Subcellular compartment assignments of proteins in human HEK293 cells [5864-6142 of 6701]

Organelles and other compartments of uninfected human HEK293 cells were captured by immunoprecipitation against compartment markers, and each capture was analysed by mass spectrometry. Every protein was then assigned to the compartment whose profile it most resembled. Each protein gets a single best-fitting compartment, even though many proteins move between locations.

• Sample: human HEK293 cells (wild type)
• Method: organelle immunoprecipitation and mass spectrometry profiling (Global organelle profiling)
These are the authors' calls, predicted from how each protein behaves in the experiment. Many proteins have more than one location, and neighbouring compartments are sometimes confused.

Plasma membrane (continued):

| gene | protein | note |
| --- | --- | --- |
| CD40 | Tumor necrosis factor receptor superfamily member 5 |  |
| CD46 | Membrane cofactor protein | UniProt's location: cytoplasmic vesicle and secretory vesicle |
| CD47 | Leukocyte surface antigen CD47 |  |
| CD58 | Lymphocyte function-associated antigen 3 |  |
| CD63 | CD63 antigen |  |
| CD81 | CD81 antigen |  |
| CD9 | CD9 antigen |  |
| CD99 | CD99 molecule (Xg blood group) |  |
| CD99L2 | CD99 antigen-like protein 2 |  |
| CDC42 | Cell division control protein 42 homolog |  |
| CDC42EP1 | Cdc42 effector protein 1 | UniProt's location: endomembrane system and cytoplasm |
| CDC42SE2 | CDC42 small effector protein 2 |  |
| CDCA3 | Cell division cycle-associated protein 3 | UniProt's location: cytoplasm and cytosol |
| CDH1 | Cadherin-1 |  |
| CDH2 | Cadherin-2 |  |
| CDON | Cell adhesion molecule-related/down-regulated by oncogenes |  |
| CELSR2 | Cadherin EGF LAG seven-pass G-type receptor 2 |  |
| CGN | Cingulin |  |
| CHMP6 | Charged multivesicular body protein 6 | UniProt's location: endomembrane system and endosome membrane |
| CHTF18 | Chromosome transmission fidelity protein 18 homolog | UniProt's location: nucleus |
| CIB1 | Calcium and integrin-binding protein 1 |  |
| CIT | Citron rho-interacting serine/threonine kinase |  |
| CLDN12 | Claudin-12 |  |
| CLDND1 | Claudin domain-containing protein 1 |  |
| CLIC4 | Chloride intracellular channel protein 4 |  |
| CMTM6 | CKLF-like MARVEL transmembrane domain-containing protein 6 |  |
| CNKSR3 | Connector enhancer of kinase suppressor of ras 3 |  |
| CNNM2 | Metal transporter CNNM2 |  |
| CNNM3 | Metal transporter CNNM3 |  |
| CNNM4 | Metal transporter CNNM4 |  |
| CNP | 2',3'-cyclic-nucleotide 3'-phosphodiesterase |  |
| CNTFR | Ciliary neurotrophic factor receptor subunit alpha |  |
| CNTN1 | Contactin-1 |  |
| CNTNAP2 | Contactin associated protein-like 2 isoform D |  |
| CORO1A | Coronin-1A | UniProt's location: cytoplasm and cytoskeleton |
| CPNE8 | Copine-8 |  |
| CRIP2 | Cysteine-rich protein 2 |  |
| CSPG4 | Chondroitin sulfate proteoglycan 4 |  |
| CSPG5 | Chondroitin sulfate proteoglycan 5 |  |
| CSRP2 | Cysteine and glycine-rich protein 2 | UniProt's location: nucleus |
| CTDSPL | CTD small phosphatase-like protein | UniProt's location: nucleus |
| CTNNA1 | Catenin alpha-1 |  |
| CTNNA2 | Catenin alpha-2 |  |
| CTNNAL1 | Alpha-catulin |  |
| CTNNB1 | Catenin beta-1 |  |
| CTNND1 | Catenin delta 1 |  |
| CUL7 | Cullin 7 |  |
| CXADR | Coxsackievirus and adenovirus receptor |  |
| CYTH1 | Cytohesin-1 |  |
| DAAM1 | Disheveled-associated activator of morphogenesis 1 | UniProt's location: cytoplasm and cytoskeleton |
| DAAM2 | Disheveled-associated activator of morphogenesis 2 |  |
| DAB2 | Disabled homolog 2 | UniProt's location: cytoplasm and cytoplasmic vesicle |
| DAG1 | Dystroglycan 1 |  |
| DCBLD1 | Discoidin, CUB and LCCL domain-containing protein 1 |  |
| DCBLD2 | Discoidin, CUB and LCCL domain-containing protein 2 |  |
| DDAH2 | Putative hydrolase DDAH2 | UniProt's location: cytoplasm and mitochondrion |
| DENND6A | Protein DENND6A | UniProt's location: recycling endosome and cytoplasm |
| DIP2B | Disco-interacting protein 2 homolog B | UniProt's location: cell projection and dendrite |
| DIP2C | Disco-interacting protein 2 homolog C |  |
| DIRAS1 | GTP-binding protein Di-Ras1 |  |
| DKFZp686K101 | Phosphoinositide phospholipase C |  |
| DLG1 | Disks large homolog 1 |  |
| DLG3 | Disks large homolog 3 |  |
| DLG5 | Disks large homolog 5 |  |
| DLGAP4 | Disks large-associated protein 4 |  |
| DMD | Dystrophin |  |
| DNAJC25-GNG10 | Guanine nucleotide-binding protein subunit gamma |  |
| DNAJC5 | DnaJ homolog subfamily C member 5 |  |
| DOCK1 | Dedicator of cytokinesis 1 |  |
| DOCK4 | Dedicator of cytokinesis protein 4 |  |
| DOCK5 | Dedicator of cytokinesis protein 5 |  |
| DOCK9 | Dedicator of cytokinesis 9 |  |
| DSC2 | Desmocollin-2 |  |
| DSG2 | Desmoglein-2 |  |
| DST | Dystonin |  |
| DTNB | Dystrobrevin beta |  |
| EEPD1 | Endonuclease/exonuclease/phosphatase family domain-containing protein 1 |  |
| EFNB1 | Ephrin-B1 |  |
| EFNB2 | Ephrin-B2 |  |
| EFNB3 | Ephrin-B3 |  |
| EFR3A | Protein EFR3 homolog A |  |
| EGFR | Epidermal growth factor receptor |  |
| EHBP1L1 | EH domain-binding protein 1-like protein 1 | UniProt's location: endosome |
| EHD1 | EH domain-containing protein 1 |  |
| EHD2 | EH domain-containing protein 2 |  |
| EHD3 | EH domain-containing protein 3 |  |
| EHD4 | EH domain-containing protein 4 |  |
| EMB | Embigin |  |
| ENPP1 | Ectonucleotide pyrophosphatase/phosphodiesterase family member 1 |  |
| EPB41L1 | Erythrocyte membrane protein band 4.1 like 1 |  |
| EPB41L5 | Band 4.1-like protein 5 |  |
| EPC1 | Enhancer of polycomb homolog 1 | UniProt's location: nucleus and cytoplasm |
| EPHA2 | Ephrin type-A receptor 2 |  |
| EPHA3 | Ephrin type-A receptor 3 |  |
| EPHA4 | Ephrin type-A receptor 4 |  |
| EPHA7 | Ephrin type-A receptor 7 |  |
| EPHB2 | Ephrin type-B receptor 2 |  |
| EPHB4 | Ephrin type-B receptor 4 |  |
| EPN2 | Epsin-2 | UniProt's location: cytoplasm and cytoplasmic vesicle |
| EPS8 | Epidermal growth factor receptor kinase substrate 8 | UniProt's location: cytoplasm and cell cortex |
| ERBB2 | Receptor tyrosine-protein kinase erbB-2 |  |
| ERBIN | Erbin |  |
| ERICH5 | Glutamate-rich protein 5 |  |
| EVA1B | Protein eva-1 homolog B |  |
| EXOC2 | Exocyst complex component 2 | UniProt's location: midbody and midbody ring |
| EXOC3 | Exocyst complex component 3 | UniProt's location: cytoplasm and perinuclear region |
| EXOC5 | Exocyst complex component 5 | UniProt's location: cytoplasm and midbody |
| EXOC6B | Exocyst complex component 6B |  |
| EXOC8 | Exocyst complex component 8 | UniProt's location: cytoplasm and perinuclear region |
| EZR | Ezrin |  |
| F11R | Junctional adhesion molecule A |  |
| F2R | Proteinase-activated receptor 1 |  |
| FAM126A | Family with sequence similarity 126 member A isoform 3 |  |
| FAM171A1 | Protein FAM171A1 |  |
| FAM171A2 | Protein FAM171A2 |  |
| FAM234A | Protein FAM234A |  |
| FARP1 | FERM, ARHGEF and pleckstrin domain-containing protein 1 |  |
| FAS | Tumor necrosis factor receptor superfamily member 6 |  |
| FBLN1 | Fibulin-1 |  |
| FCHSD2 | F-BAR and double SH3 domains protein 2 |  |
| FGFR2-AHCYL1 | Adenosylhomocysteinase |  |
| FIBP | Acidic fibroblast growth factor intracellular-binding protein | UniProt's location: nucleus and endomembrane system |
| FLNC | Filamin-C | UniProt's location: cytoplasm and membrane |
| FLT4 | Vascular endothelial growth factor receptor 3 |  |
| FLVCR1 | Choline/ethanolamine transporter FLVCR1 |  |
| FMN2 | Formin-2 |  |
| FNBP1L | Formin-binding protein 1-like |  |
| FREM2 | FRAS1-related extracellular matrix protein 2 |  |
| FRMD8 | FERM domain-containing protein 8 |  |
| FRRS1 | Ferric-chelate reductase 1 |  |
| FRS2 | Fibroblast growth factor receptor substrate 2 | UniProt's location: endomembrane system |
| FTSJ1 | Putative tRNA (cytidine(32)/guanosine(34)-2'-O)-methyltransferase |  |
| FXYD6 | FXYD domain-containing ion transport regulator 6 |  |
| FYN | Tyrosine-protein kinase Fyn |  |
| FZD6 | Frizzled-6 |  |
| GAP43 | Neuromodulin |  |
| GAS1 | Growth arrest-specific protein 1 |  |
| GIT1 | ARF GTPase-activating protein GIT1 |  |
| GIT2 | ARF GTPase-activating protein GIT2 |  |
| GJA1 | Gap junction alpha-1 protein |  |
| GJC1 | Gap junction gamma-1 protein |  |
| GLIPR2 | Golgi-associated plant pathogenesis-related protein 1 | UniProt's location: Golgi |
| GMEB1 | Glucocorticoid modulatory element-binding protein 1 | UniProt's location: nucleus and cytoplasm |
| GMEB2 | Glucocorticoid modulatory element-binding protein 2 | UniProt's location: nucleus and cytoplasm |
| GNA11 | Guanine nucleotide-binding protein subunit alpha-11 |  |
| GNA13 | Guanine nucleotide-binding protein subunit alpha-13 |  |
| GNAI1 | Guanine nucleotide-binding protein G(i) subunit alpha-1 |  |
| GNAI2 | Guanine nucleotide-binding protein G(i) subunit alpha-2 |  |
| GNAI3 | Guanine nucleotide-binding protein G(i) subunit alpha-3 |  |
| GNAQ | Guanine nucleotide-binding protein G(q) subunit alpha |  |
| GNAS | Guanine nucleotide-binding protein G(s) subunit alpha isoforms short |  |
| GNAZ | Guanine nucleotide-binding protein G(z) subunit alpha |  |
| GNB1 | Guanine nucleotide-binding protein G(I)/G(S)/G(T) subunit beta-1 |  |
| GNB2 | Guanine nucleotide-binding protein G(I)/G(S)/G(T) subunit beta-2 |  |
| GNB4 | Guanine nucleotide-binding protein subunit beta-4 |  |
| GNG10 | Guanine nucleotide-binding protein G(I)/G(S)/G(O) subunit gamma-10 |  |
| GNG12 | Guanine nucleotide-binding protein G(I)/G(S)/G(O) subunit gamma-12 |  |
| GNG2 | Guanine nucleotide-binding protein G(I)/G(S)/G(O) subunit gamma-2 |  |
| GNG4 | Guanine nucleotide-binding protein G(I)/G(S)/G(O) subunit gamma-4 |  |
| GNG5 | Guanine nucleotide-binding protein G(I)/G(S)/G(O) subunit gamma-5 |  |
| GNG7 | Guanine nucleotide-binding protein G(I)/G(S)/G(O) subunit gamma-7 |  |
| GOLGA7 | Golgin subfamily A member 7 | UniProt's location: Golgi |
| GPC1 | Glypican-1 |  |
| GPC3 | Glypican-3 |  |
| GPC4 | Glypican-4 |  |
| GPC6 | Glypican-6 |  |
| GPR50 | Melatonin-related receptor |  |
| GPRIN1 | G protein-regulated inducer of neurite outgrowth 1 |  |
| GRB2 | Growth factor receptor-bound protein 2 | UniProt's location: nucleus and cytoplasm |
| GRK6 | G protein-coupled receptor kinase 6 |  |
| GSK3A | Glycogen synthase kinase-3 alpha |  |
| HIP1 | Huntingtin-interacting protein 1 | UniProt's location: cytoplasm and nucleus |
| HIP1R | Huntingtin-interacting protein 1-related protein | UniProt's location: cytoplasm and perinuclear region |
| HPCAL1 | Hippocalcin-like protein 1 |  |
| HRAS | GTPase HRas |  |
| HYCC1 | Hyccin |  |
| IFNGR1 | Interferon gamma receptor 1 |  |
| IGF1R | Insulin-like growth factor 1 receptor |  |
| IGSF3 | Immunoglobulin superfamily member 3 |  |
| IGSF8 | Immunoglobulin superfamily member 8 |  |
| INPP5A | Inositol polyphosphate-5-phosphatase A |  |
| INSR | Insulin receptor |  |
| IQGAP2 | Ras GTPase-activating-like protein IQGAP2 |  |
| IQGAP3 | Ras GTPase-activating-like protein IQGAP3 |  |
| IRS4 | Insulin receptor substrate 4 |  |
| ITGA1 | Integrin alpha-1 |  |
| ITGA2 | Integrin alpha-2 |  |
| ITGA4 | Integrin alpha-4 |  |
| ITGA5 | Integrin alpha-5 |  |
| ITGA6 | Integrin alpha-6 |  |
| ITGAV | Integrin alpha-V |  |
| ITGB1 | Integrin beta-1 |  |
| ITGB5 | Integrin beta-5 |  |
| ITM2B | Integral membrane protein 2B |  |
| ITPKA | Inositol-trisphosphate 3-kinase A | UniProt's location: cytoplasm and cytoskeleton |
| ITSN2 | Intersectin-2 | UniProt's location: cytoplasm |
| JAK1 | Tyrosine-protein kinase JAK1 | UniProt's location: endomembrane system |
| JAM3 | Junctional adhesion molecule C |  |
| JOSD1 | Josephin-1 |  |
| JUP | Junction plakoglobin |  |
| KIAA1671 | Uncharacterized protein KIAA1671 |  |
| KIDINS220 | Truncated KIDINS220 isoform h2 |  |
| KIRREL1 | Kin of IRRE-like protein 1 |  |
| KLHL7 | Kelch-like protein 7 | UniProt's location: nucleus and cytoplasm |
| KLRG2 | Killer cell lectin-like receptor subfamily G member 2 |  |
| KRAS | small monomeric GTPase |  |
| LDLRAP1 | Low density lipoprotein receptor adapter protein 1 | UniProt's location: cytoplasm |
| LIMD2 | LIM domain-containing protein 2 | UniProt's location: cytoplasm and nucleus |
| LIN7C | Protein lin-7 homolog C |  |
| LLGL1 | Lethal(2) giant larvae protein homolog 1 | UniProt's location: early endosome membrane and Golgi |
| LRFN1 | Leucine-rich repeat and fibronectin type III domain-containing protein 1 |  |
| LRRC1 | Leucine-rich repeat-containing protein 1 | UniProt's location: cytoplasm and membrane |
| LRRC4B | Leucine-rich repeat-containing protein 4B |  |
| LRRC57 | Leucine-rich repeat-containing protein 57 |  |
| LRRC8A | Volume-regulated anion channel subunit LRRC8A |  |
| LRRC8B | Volume-regulated anion channel subunit LRRC8B |  |
| LRRC8C | Volume-regulated anion channel subunit LRRC8C |  |
| LRRC8E | Volume-regulated anion channel subunit LRRC8E |  |
| LSR | Lipolysis-stimulated lipoprotein receptor |  |
| LYN | Tyrosine-protein kinase Lyn |  |
| LZTR1 | Leucine-zipper-like transcriptional regulator 1 | UniProt's location: endomembrane system and recycling endosome |
| LZTS2 | Leucine zipper putative tumor suppressor 2 | UniProt's location: cytoplasm and cytoskeleton |
| MACF1 | Microtubule-actin cross-linking factor 1, isoforms 6/7 | UniProt's location: cytoplasm and cytoskeleton |
| MAGI3 | Membrane-associated guanylate kinase, WW and PDZ domain-containing protein 3 |  |
| MAP3K1 | Mitogen-activated protein kinase kinase kinase 1 |  |
| MARCKS | Myristoylated alanine-rich C-kinase substrate |  |
| MARCKSL1 | MARCKS-related protein |  |
| MBLAC2 | Acyl-coenzyme A thioesterase MBLAC2 |  |
| MCAM | Cell surface glycoprotein MUC18 |  |
| MDFIC | MyoD family inhibitor domain-containing protein |  |
| MEAK7 | MTOR-associated protein MEAK7 |  |
| MELTF | Melanotransferrin |  |
| MERTK | Tyrosine-protein kinase Mer |  |
| MET | Hepatocyte growth factor receptor |  |
| MFAP3 | Microfibril-associated glycoprotein 3 |  |
| MFAP3L | Microfibrillar-associated protein 3-like |  |
| MGRN1 | E3 ubiquitin-protein ligase MGRN1 |  |
| MINDY2 | Ubiquitin carboxyl-terminal hydrolase MINDY-2 |  |
| MIPOL1 | Mirror-image polydactyly gene 1 protein |  |
| MLLT4 | Afadin |  |
| MMP15 | Matrix metalloproteinase-15 |  |
| MOXD1 | DBH-like monooxygenase protein 1 | UniProt's location: endoplasmic reticulum |
| MPP1 | 55 kDa erythrocyte membrane protein |  |
| MPP2 | MAGUK p55 scaffold protein 2 |  |
| MPP7 | MAGUK p55 subfamily member 7 |  |
| MPRIP | Myosin phosphatase Rho-interacting protein |  |
| MPZL1 | Myelin protein zero-like protein 1 |  |
| MSN | Moesin |  |
| MTM1 | Myotubularin |  |
| MTMR12 | Myotubularin-related protein 12 | UniProt's location: cytoplasm and sarcoplasmic reticulum |
| MYO10 | Unconventional myosin-X | UniProt's location: cytoplasm and cytosol |
| MYO1B | Unconventional myosin-Ib |  |
| MYO1C | Unconventional myosin-Ic | UniProt's location: cytoplasm and nucleus |
| MYO1D | Unconventional myosin-Id | UniProt's location: cytoplasm and perikaryon |
| MYO5C | Unconventional myosin-Vc |  |
| MYO6 | Unconventional myosin-VI |  |
| MYORG | Myogenesis-regulating glycosidase | UniProt's location: nucleus and endoplasmic reticulum |
| NCAM1 | Neural cell adhesion molecule 1 |  |
| NCR3LG1 | Natural cytotoxicity triggering receptor 3 ligand 1 |  |
| NCS1 | Neuronal calcium sensor 1 |  |
| NECAP1 | Adaptin ear-binding coat-associated protein 1 |  |
| NECAP2 | Adaptin ear-binding coat-associated protein 2 |  |
| NECTIN1 | Nectin-1 |  |
| NECTIN2 | Nectin-2 |  |
| NECTIN3 | Nectin-3 |  |
| NEO1 | Neogenin |  |
| NEU3 | Sialidase-3 |  |
| NHERF1 | Na(+)/H(+) exchange regulatory cofactor NHE-RF1 |  |
| NLGN1 | Neuroligin-1 |  |
| NOTCH1 | Neurogenic locus notch homolog protein 1 |  |
| NOTCH2 | Neurogenic locus notch homolog protein 2 |  |
| NPTN | Neuroplastin |  |
| NRAS | GTPase NRas |  |
| NRCAM | Neuronal cell adhesion molecule |  |
| NRN1 | Neuritin |  |
| NRP1 | Neuropilin-1 |  |
| NRP2 | Neuropilin-2 |  |
| NUMB | Protein numb homolog |  |
| OCC1 | Overexpressed in colon carcinoma 1 protein |  |